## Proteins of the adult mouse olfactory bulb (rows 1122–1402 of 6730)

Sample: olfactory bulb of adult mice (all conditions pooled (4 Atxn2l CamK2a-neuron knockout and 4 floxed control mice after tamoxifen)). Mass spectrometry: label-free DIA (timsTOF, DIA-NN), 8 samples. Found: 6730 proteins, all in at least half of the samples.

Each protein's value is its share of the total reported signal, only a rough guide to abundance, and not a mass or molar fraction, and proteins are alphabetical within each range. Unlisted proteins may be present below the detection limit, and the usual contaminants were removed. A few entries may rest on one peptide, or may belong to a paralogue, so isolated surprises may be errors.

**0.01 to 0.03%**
Gene	Protein
AAMP	
ABCF2	
ABHD12	
ABL2	
ACAP2	
ACAT2	
ACTR3B	
ADAM22	
ADD3	
ADGRL1	
ADSS2	
AGO2	
AGPAT3	
AGRN	
AK3	
AKR1B10	
ALDH4A1	
ANXA7	
AP1M1	
APBA1	
APEX1	
ARFGAP1	
ARGLU1	
ARHGAP44	
ARHGEF7	
ARMC1	
ATL1	
ATL3	
ATP2B4	
ATXN2	
BCAP31	
BCKDHA	
BECN1	
BRSK1	
BUB3	
CACNA2D2	
CALB1	
CALU	
CAMK1D	
CAMK4	
CARHSP1	
CASKIN1	
CELF1	
CHCHD3	
CHD4	
CHP1	
CHRM1	
CISD2	
CKMT1B	
CLCN3	
CLIC1	
CLIP2	
CMPK2	
CNTNAP1	
CNTNAP2	
COPB2	
COPS7A	
COQ9	
CORO2B	
COX17	
CRYAB	
CTNNA1	
CTNND2	
CUL3	
CYFIP1	
CYLD	
DAZAP1	
DBT	
DCPS	
DCUN1D1	
DGKB	
DNAJB11	
DYNC1I2	
EEA1	
EEF1B2	
EEF1D	
EHD3	
EIF2S2	
EIF2S3	
EIF3A	
EIF3G	
EIF3I	
EIF4B	
EIF4E	
EIF5	
EMD	
ENOPH1	
EPN2	
ERLIN2	
ESD	
ETF1	
EXOC7	
FARP1	
FBXO2	
FECH	
FKBP2	
FKBP3	
FKBP8	
FLOT1	
FLOT2	
FSD1	
FXYD1	
GABRA1	
GABRB2	
GAPVD1	
GARS1	
GAS7	
GET3	
GGT7	
GLOD4	
GLRX3	
GMPR	
GNA11	
GNG7	
GPSM1	
GPX4	
GRAMD1B	
GRIN1	
GRM5	
GSK3B	
HADHA	
HARS1	
HIBCH	
HK2	
HMGB3	
HMGCL	
HOOK3	
HPCAL1	
HSD17B4	
IARS1	
INPP5A	
IQSEC1	
IST1	
KCNIP4	
KHDRBS3	
KIF1A	
KIF3B	
KPNA4	
LETMD1	
LGI3	
LRRC57	
LUC7L	
LYPLA2	
MACROD1	
MACROD2	
MAPK8IP3	
ME1	
ME3	
MESD	
METAP2	
MICU1	
MMUT	
MRPS34	
MRTFB	
MSI2	
MYH11	
NAP1L4	
NBEA	
NDUFA12	
NDUFB7	
NDUFS3	
NDUFS7	
NECAB2	
NF1	
NLN	
NOP56	
NPTX1	
NQO1	
NUDT21	
OCIAD2	
OGA	
OGT	
OSBP	
OXSR1	
PACS2	
PALS2	
PCLO	
PDCD6	
PDE2A	
PDE4B	
PDIA4	
PFDN1	
PFDN4	
PFDN5	
PHB1	
PIP4K2A	
PPP2CB	
PPP2R2A	
PPP2R5A	
PPP2R5E	
PPP3CB	
PREP	
PRKCSH	
PRPS1	
PSMD13	
PSMD9	
RAB23	
RAB8B	
RANBP3	
RAP1GAP	
RAP2A	
RASAL1	
RBM39	
RBM8A	
RELL2	
RGS12	
RHOT1	
RIMS1	
RMDN3	
RNPS1	
ROGDI	
RUVBL1	
SAP18	
SBDS	
SBF1	
SCAMP3	
SCGN	
SCN2A	
SEC13	
SEC22B	
SEC23A	
SF3B1	
SGTB	
SHANK2	
SHANK3	
SHMT2	
SHROOM2	
SIK3	
SLC25A1	
SLC25A13	
SLC4A10	
SNRNP200	U5 small nuclear ribonucleoprotein 200 kDa helicase
SNRNP70	
SNRPF	
SNTA1	
SNW1	
SNX1	
SNX12	
SNX2	
SOGA3	
SRP68	
SRPRB	
SRRT	
SRSF11	
SSB	
STMN2	
STRN	
STRN3	
STUB1	
STX7	
SURF1	
TECR	
TIMM44	
TIMM8A	
TIPRL	
TMED10	
TOMM20	
TPM2	
TRIM3	
TRIO	
TSFM	
TSPAN2	
TWF1	
U2AF1	
UBA2	
UBE2Z	
UBQLN2	
UBTF	
UFD1	
UFM1	
USP7	
VPS16	
VPS33A	
VPS45	
VTA1	
VTI1A	
WDR37	
WDR47	
XPNPEP1	
YTHDF3	
ZFR	